LOC100820325 Benzyl alcohol O-benzoyltransferase in Glycine max [I1LBH6]

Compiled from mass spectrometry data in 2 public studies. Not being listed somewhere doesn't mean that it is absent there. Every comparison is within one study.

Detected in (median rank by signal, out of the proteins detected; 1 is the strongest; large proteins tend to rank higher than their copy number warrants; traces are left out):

- root	no. 120 of 5500 (1 study)
- radicle	no. 1500 of 3100 (1 study)

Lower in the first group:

- flooding (2 days) vs non-flooded, in wild type [roots including hypocotyl of 4-day-old soybean seedlings, cultivar Enrei]: 1.5-fold (n=3)